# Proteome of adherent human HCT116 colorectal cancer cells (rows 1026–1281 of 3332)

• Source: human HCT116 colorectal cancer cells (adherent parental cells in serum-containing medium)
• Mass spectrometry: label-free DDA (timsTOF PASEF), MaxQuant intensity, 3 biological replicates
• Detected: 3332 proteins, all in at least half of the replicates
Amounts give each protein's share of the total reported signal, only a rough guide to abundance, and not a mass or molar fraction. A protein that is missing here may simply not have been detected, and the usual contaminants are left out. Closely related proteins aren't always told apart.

rank	gene	protein name	share (%)
1026	LLGL2	LLGL scribble cell polarity complex component 2	0.016
1027	EIF1AX/EIF1AY	Eukaryotic translation initiation factor 1A, X-chromosomal	0.016
1028	PRPS2	Ribose-phosphate pyrophosphokinase 2	0.016
1029	RAB5C	Ras-related protein Rab-5C	0.016
1030	FDXR	NADPH:adrenodoxin oxidoreductase, mitochondrial	0.016
1031	RBM17	Splicing factor 45	0.016
1032	COPS5	COP9 signalosome complex subunit 5	0.016
1033	NUP98	Nuclear pore complex protein Nup98-Nup96	0.016
1034	PGRMC1	Membrane-associated progesterone receptor component 1	0.016
1035	BAZ1B	Tyrosine-protein kinase BAZ1B	0.016
1036	PABPN1	Polyadenylate-binding protein 2	0.016
1037	SBDS	Ribosome maturation protein SBDS	0.016
1038	PNPO	Pyridoxine-5'-phosphate oxidase	0.016
1039	HMGB3	High mobility group protein B3	0.016
1040	DYNLRB1/DYNLRB2	Dynein light chain roadblock-type 1	0.016
1041	GPHN	Gephyrin	0.016
1042	LUC7L3	Luc7-like protein 3	0.016
1043	RPL31	Large ribosomal subunit protein eL31	0.016
1044	TNPO3	Transportin-3	0.016
1045	PSIP1	PC4 and SFRS1-interacting protein	0.016
1046	MCMBP	Mini-chromosome maintenance complex-binding protein	0.016
1047	ERP29	Endoplasmic reticulum resident protein 29	0.016
1048	AP2M1	AP-2 complex subunit mu	0.016
1049	IMP3	U3 small nucleolar ribonucleoprotein protein IMP3	0.016
1050	CMPK1	UMP-CMP kinase	0.016
1051	ATP5F1C	ATP synthase F(1) complex subunit gamma, mitochondrial	0.016
1052	BMS1	Ribosome biogenesis protein BMS1 homolog	0.016
1053	GFUS	GDP-L-fucose synthase	0.016
1054	NHERF1	Na(+)/H(+) exchange regulatory cofactor NHE-RF1	0.016
1055	EPS8L2	Epidermal growth factor receptor kinase substrate 8-like protein 2	0.016
1056	CLNS1A	Methylosome subunit pICln	0.016
1057	PACSIN2	Protein kinase C and casein kinase substrate in neurons protein 2	0.016
1058	HADHB	Trifunctional enzyme subunit beta, mitochondrial	0.016
1059	UBE2O	(E3-independent) E2 ubiquitin-conjugating enzyme	0.016
1060	DNAJC7	DnaJ homolog subfamily C member 7	0.016
1061	COPS2	COP9 signalosome complex subunit 2	0.016
1062	TRMT10C	tRNA methyltransferase 10 homolog C	0.016
1063	RPS21	Small ribosomal subunit protein eS21	0.016
1064	IDE	Insulin-degrading enzyme	0.015
1065	LSM4	U6 snRNA-associated Sm-like protein LSm4	0.015
1066	AKR1B1	Aldo-keto reductase family 1 member B1	0.015
1067	NDUFA4	Cytochrome c oxidase subunit NDUFA4	0.015
1068	SMARCC2	SWI/SNF complex subunit SMARCC2	0.015
1069	CS	Citrate synthase, mitochondrial	0.015
1070	RPL24	Large ribosomal subunit protein eL24	0.015
1071	HNRNPDL	Heterogeneous nuclear ribonucleoprotein D-like	0.015
1072	RPE	Ribulose-phosphate 3-epimerase	0.015
1073	CTBP2	C-terminal-binding protein 2	0.015
1074	SRP14	Signal recognition particle 14 kDa protein	0.015
1075	STAT1	Signal transducer and activator of transcription 1-alpha/beta	0.015
1076	UTP15	U3 small nucleolar RNA-associated protein 15 homolog	0.015
1077	NUP133	Nuclear pore complex protein Nup133	0.015
1078	EPB41L2	Band 4.1-like protein 2	0.015
1079	SNW1	SNW domain-containing protein 1	0.015
1080	ME1	NADP-dependent malic enzyme	0.015
1081	NT5DC1	5'-nucleotidase domain-containing protein 1	0.015
1082	H3-7	Histone H3-7	0.015
1083	UMPS	Uridine 5'-monophosphate synthase	0.015
1084	AP3M1	AP-3 complex subunit mu-1	0.015
1085	CDH3	Cadherin-3	0.015
1086	MRPS9	Small ribosomal subunit protein uS9m	0.015
1087	PPFIBP1	Liprin-beta-1	0.015
1088	DBI	Acyl-CoA-binding protein	0.015
1089	TRIP10	Cdc42-interacting protein 4	0.015
1090	RPL38	Large ribosomal subunit protein eL38	0.015
1091	SCRN1	Secernin-1	0.015
1092	BLVRB	Flavin reductase (NADPH)	0.015
1093	TARDBP	TAR DNA-binding protein 43	0.015
1094	SNRPB2	U2 small nuclear ribonucleoprotein B''	0.015
1095	STAM	Signal transducing adapter molecule 1	0.015
1096	EIF4EBP1	Eukaryotic translation initiation factor 4E-binding protein 1	0.015
1097	PMPCB	Mitochondrial-processing peptidase subunit beta	0.015
1098	USP39	Ubiquitin carboxyl-terminal hydrolase 39	0.015
1099	MOV10	Helicase MOV-10	0.015
1100	GCLC	Glutamate--cysteine ligase catalytic subunit	0.015
1101	CAT	Catalase	0.015
1102	SLC1A5	Neutral amino acid transporter B(0)	0.015
1103	ARL3	ADP-ribosylation factor-like protein 3	0.015
1104	MRPS31	Small ribosomal subunit protein mS31	0.015
1105	DHCR7	7-dehydrocholesterol reductase	0.015
1106	CCDC6	Coiled-coil domain-containing protein 6	0.014
1107	UBQLN1	Ubiquilin-1	0.014
1108	FLII	Protein flightless-1 homolog	0.014
1109	CHCHD3	MICOS complex subunit MIC19	0.014
1110	FDPS	Farnesyl pyrophosphate synthase	0.014
1111	UFD1	Ubiquitin recognition factor in ER-associated degradation protein 1	0.014
1112	SRPK1	SRSF protein kinase 1	0.014
1113	HINT1	Adenosine 5'-monophosphoramidase HINT1	0.014
1114	GRN	Progranulin	0.014
1115	COX20	Cytochrome c oxidase assembly protein COX20, mitochondrial	0.014
1116	WDR46	WD repeat-containing protein 46	0.014
1117	TXN2	Thioredoxin, mitochondrial	0.014
1118	HDAC2	Histone deacetylase 2	0.014
1119	MDC1	Mediator of DNA damage checkpoint protein 1	0.014
1120	PAPOLA	Poly(A) polymerase alpha	0.014
1121	PPP2R2A/PPP2R2D	Serine/threonine-protein phosphatase 2A 55 kDa regulatory subunit B alpha isoform	0.014
1122	NOL10	Nucleolar protein 10	0.014
1123	HCFC1	Host cell factor 1	0.014
1124	ALDH2	Aldehyde dehydrogenase, mitochondrial	0.014
1125	CD9	CD9 antigen	0.014
1126	ASS1	Argininosuccinate synthase	0.014
1127	DKC1	H/ACA ribonucleoprotein complex subunit DKC1	0.014
1128	NFKB2	Nuclear factor NF-kappa-B p100 subunit	0.014
1129	ATP6V1A	V-type proton ATPase catalytic subunit A	0.014
1130	ABCF1	ATP-binding cassette sub-family F member 1	0.014
1131	MRPS22	Small ribosomal subunit protein mS22	0.014
1132	CUL1	Cullin-1	0.014
1133	FBXO2	F-box only protein 2	0.014
1134	LIMA1	LIM domain and actin-binding protein 1	0.014
1135	EXOSC10	Exosome complex component 10	0.014
1136	PPP1R7	Protein phosphatase 1 regulatory subunit 7	0.014
1137	EDF1	Endothelial differentiation-related factor 1	0.014
1138	ABRACL	Costars family protein ABRACL	0.014
1139	UGGT1	UDP-glucose:glycoprotein glucosyltransferase 1	0.014
1140	VTA1	Vacuolar protein sorting-associated protein VTA1 homolog	0.014
1141	EXOSC9	Exosome complex component RRP45	0.014
1142	COX5B	Cytochrome c oxidase subunit 5B, mitochondrial	0.014
1143	PRKAR1A	cAMP-dependent protein kinase type I-alpha regulatory subunit	0.014
1144	HSPA4L	Heat shock 70 kDa protein 4L	0.014
1145	MPST	3-mercaptopyruvate sulfurtransferase	0.014
1146	NANS	N-acetylneuraminate-9-phosphate synthase	0.014
1147	MTA2	Metastasis-associated protein MTA2	0.014
1148	LLPH	Protein LLP homolog	0.014
1149	DYNC1I2	Cytoplasmic dynein 1 intermediate chain 2	0.014
1150	RFC5	Replication factor C subunit 5	0.014
1151	ESYT1	Extended synaptotagmin-1	0.014
1152	SNX5	Sorting nexin-5	0.014
1153	ITPA	Inosine triphosphate pyrophosphatase	0.014
1154	HPRT1	Hypoxanthine-guanine phosphoribosyltransferase	0.014
1155	CIAO1	Probable cytosolic iron-sulfur protein assembly protein CIAO1	0.014
1156	UBXN7	UBX domain-containing protein 7	0.014
1157	GNAI1	Guanine nucleotide-binding protein G(i) subunit alpha-1	0.014
1158	MRPS17	Small ribosomal subunit protein uS17m	0.014
1159	RPF2	Ribosome production factor 2 homolog	0.014
1160	TPM3	Tropomyosin alpha-3 chain	0.014
1161	XPNPEP1	Xaa-Pro aminopeptidase 1	0.014
1162	HEATR1	HEAT repeat-containing protein 1	0.014
1163	ATP6V1B2	V-type proton ATPase subunit B, brain isoform	0.014
1164	PTPN11	Tyrosine-protein phosphatase non-receptor type 11	0.014
1165	OSBPL3	Oxysterol-binding protein-related protein 3	0.014
1166	PSMB7	Proteasome subunit beta type-7	0.013
1167	ARFIP1	Arfaptin-1	0.013
1168	ACAD9	Complex I assembly factor ACAD9, mitochondrial	0.013
1169	PSPC1	Paraspeckle component 1	0.013
1170	FAF2	FAS-associated factor 2	0.013
1171	RAD23B	UV excision repair protein RAD23 homolog B	0.013
1172	LSM8	U6 snRNA-associated Sm-like protein LSm8	0.013
1173	PAFAH1B1	Platelet-activating factor acetylhydrolase IB subunit beta	0.013
1174	HUWE1	E3 ubiquitin-protein ligase HUWE1	0.013
1175	ACTR2	Actin-related protein 2	0.013
1176	RPL36	Large ribosomal subunit protein eL36	0.013
1177	MRPS25	Small ribosomal subunit protein mS25	0.013
1178	SLC16A1	Monocarboxylate transporter 1	0.013
1179	PRPF40A	Pre-mRNA-processing factor 40 homolog A	0.013
1180	ACO2	Aconitate hydratase, mitochondrial	0.013
1181	RAB21	Ras-related protein Rab-21	0.013
1182	HMOX2	Heme oxygenase 2	0.013
1183	WDR43	WD repeat-containing protein 43	0.013
1184	HINT2	Adenosine 5'-monophosphoramidase HINT2	0.013
1185	GTF2B	Transcription initiation factor IIB	0.013
1186	ATP2B4	Plasma membrane calcium-transporting ATPase 4	0.013
1187	MLEC	Malectin	0.013
1188	S100A16	Protein S100-A16	0.013
1189	EIF2AK2	Interferon-induced, double-stranded RNA-activated protein kinase	0.013
1190	MYH14	Myosin-14	0.013
1191	RBBP7	Histone-binding protein RBBP7	0.013
1192	SON	Protein SON	0.013
1193	PPP6R3	Serine/threonine-protein phosphatase 6 regulatory subunit 3	0.013
1194	THUMPD1	THUMP domain-containing protein 1	0.013
1195	YME1L1	ATP-dependent zinc metalloprotease YME1L1	0.013
1196	CUTC	Copper homeostasis protein cutC homolog	0.013
1197	GTF2F1	General transcription factor IIF subunit 1	0.013
1198	RPIA	Ribose-5-phosphate isomerase	0.013
1199	ACOX1	Peroxisomal acyl-coenzyme A oxidase 1	0.013
1200	STAM2	Signal transducing adapter molecule 2	0.013
1201	OSBPL8	Oxysterol-binding protein-related protein 8	0.013
1202	OGFR	Opioid growth factor receptor	0.013
1203	DSTN	Destrin	0.013
1204	PPP1CB	Serine/threonine-protein phosphatase PP1-beta catalytic subunit	0.013
1205	GALE	UDP-glucose 4-epimerase	0.013
1206	MRPL1	Large ribosomal subunit protein uL1m	0.013
1207	PCNP	PEST proteolytic signal-containing nuclear protein	0.013
1208	PDCD4	Programmed cell death protein 4	0.013
1209	CTNNA2	Catenin alpha-2	0.013
1210	PAFAH1B2	Platelet-activating factor acetylhydrolase IB subunit alpha2	0.013
1211	PSMD10	26S proteasome non-ATPase regulatory subunit 10	0.013
1212	ZYX	Zyxin	0.013
1213	SLC25A6	ADP/ATP translocase 3	0.013
1214	FECH	Ferrochelatase, mitochondrial	0.013
1215	TIMM13	Mitochondrial import inner membrane translocase subunit Tim13	0.013
1216	RAB10	Ras-related protein Rab-10	0.013
1217	NDUFV2	NADH dehydrogenase [ubiquinone] flavoprotein 2, mitochondrial	0.013
1218	RALA	Ras-related protein Ral-A	0.013
1219	PPP1R12A	Protein phosphatase 1 regulatory subunit 12A	0.013
1220	PWP2	Periodic tryptophan protein 2 homolog	0.013
1221	PKP3	Plakophilin-3	0.013
1222	TMED9	Transmembrane emp24 domain-containing protein 9	0.013
1223	UCHL5	Ubiquitin carboxyl-terminal hydrolase isozyme L5	0.013
1224	VPS26A	Vacuolar protein sorting-associated protein 26A	0.013
1225	PTK2	Focal adhesion kinase 1	0.013
1226	SLC25A11	Mitochondrial 2-oxoglutarate/malate carrier protein	0.013
1227	SAMM50	Sorting and assembly machinery component 50 homolog	0.012
1228	PUM3	Pumilio homolog 3	0.012
1229	RRM2	Ribonucleoside-diphosphate reductase subunit M2	0.012
1230	STK24	Serine/threonine-protein kinase 24	0.012
1231	MRPL12	Large ribosomal subunit protein bL12m	0.012
1232	SNX2	Sorting nexin-2	0.012
1233	H1-10	Histone H1.10	0.012
1234	COPS3	COP9 signalosome complex subunit 3	0.012
1235	SLTM	SAFB-like transcription modulator	0.012
1236	CA2	Carbonic anhydrase 2	0.012
1237	PAPSS1	Bifunctional 3'-phosphoadenosine 5'-phosphosulfate synthase 1	0.012
1238	POLDIP3	Polymerase delta-interacting protein 3	0.012
1239	LSM14B	Protein LSM14 homolog B	0.012
1240	GORASP2	Golgi reassembly-stacking protein 2	0.012
1241	HYPK	Huntingtin-interacting protein K	0.012
1242	RPL35A	Large ribosomal subunit protein eL33	0.012
1243	NSUN5	28S rRNA (cytosine-C(5))-methyltransferase	0.012
1244	SRSF11	Serine/arginine-rich splicing factor 11	0.012
1245	TXN	Thioredoxin	0.012
1246	GOT2	Aspartate aminotransferase, mitochondrial	0.012
1247	PTPA	Serine/threonine-protein phosphatase 2A activator	0.012
1248	PRRC2C	Protein PRRC2C	0.012
1249	RAC1	Ras-related C3 botulinum toxin substrate 1	0.012
1250	GAPVD1	GTPase-activating protein and VPS9 domain-containing protein 1	0.012
1251	TBCD	Tubulin-specific chaperone D	0.012
1252	PIN1	Peptidyl-prolyl cis-trans isomerase NIMA-interacting 1	0.012
1253	G3BP2	Ras GTPase-activating protein-binding protein 2	0.012
1254	TMA16	Translation machinery-associated protein 16	0.012
1255	SEC23IP	SEC23-interacting protein	0.012
1256	NUCB2	Nucleobindin-2	0.012
1257	SERPINB6	Serpin B6	0.012
1258	HECTD1	E3 ubiquitin-protein ligase HECTD1	0.012
1259	ZC3HAV1	Zinc finger CCCH-type antiviral protein 1	0.012
1260	FAM162A	Protein FAM162A	0.012
1261	ARHGEF1	Rho guanine nucleotide exchange factor 1	0.012
1262	TXNDC5	Thioredoxin domain-containing protein 5	0.012
1263	DNTTIP2	Deoxynucleotidyltransferase terminal-interacting protein 2	0.012
1264	SMN1	Survival motor neuron protein	0.012
1265	SLC25A1	Tricarboxylate transport protein, mitochondrial	0.012
1266	SUMO1	Small ubiquitin-related modifier 1	0.012
1267	HNRNPLL	Heterogeneous nuclear ribonucleoprotein L-like	0.012
1268	SCFD1	Sec1 family domain-containing protein 1	0.012
1269	EHD1	EH domain-containing protein 1	0.012
1270	CDC42BPB	Serine/threonine-protein kinase MRCK beta	0.012
1271	IPO4	Importin-4	0.012
1272	HLA-A	HLA class I histocompatibility antigen, A alpha chain	0.012
1273	TRA2A	Transformer-2 protein homolog alpha	0.012
1274	PSMB2	Proteasome subunit beta type-2	0.012
1275	GAMT	Guanidinoacetate N-methyltransferase	0.012
1276	VAPB	Vesicle-associated membrane protein-associated protein B/C	0.012
1277	PUS7	Pseudouridylate synthase 7 homolog	0.012
1278	POLE3	DNA polymerase epsilon subunit 3	0.012
1279	TRMT1	tRNA (guanine(26)-N(2))-dimethyltransferase	0.012
1280	CPNE7	Copine-7	0.012
1281	ATXN10	Ataxin-10	0.012